# Derlin (Derl2) in Rattus norvegicus

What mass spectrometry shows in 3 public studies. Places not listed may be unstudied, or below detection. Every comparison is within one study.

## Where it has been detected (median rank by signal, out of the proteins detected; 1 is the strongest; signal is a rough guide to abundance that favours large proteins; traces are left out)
* kidney tubules: no. 2100 of 5900 (1 study)
* glomerulus: no. 2200 of 6200 (1 study)
* INS-1E cells: no. 4800 of 10000 (1 study)

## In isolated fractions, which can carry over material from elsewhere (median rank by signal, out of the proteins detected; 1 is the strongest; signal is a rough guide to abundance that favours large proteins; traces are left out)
* INS-1E cells, membranes: no. 2400 of 9300 (1 study)

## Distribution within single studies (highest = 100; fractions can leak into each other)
* fractions of INS-1E cells: membranes 100, whole 34, nucleus 18

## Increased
* colonic epithelial cells isolated from male Wistar Munich rats; bile acid diet (1% w/w, 10 days) vs control diet: 1.3-fold (n=5)

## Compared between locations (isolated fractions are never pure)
* Rattus norvegicus INS-1E cells; membrane fraction vs total lysate: 2.4-fold higher (n=3)
* Rattus norvegicus INS-1E cells; nucleus vs total lysate: 2-fold lower (n=3)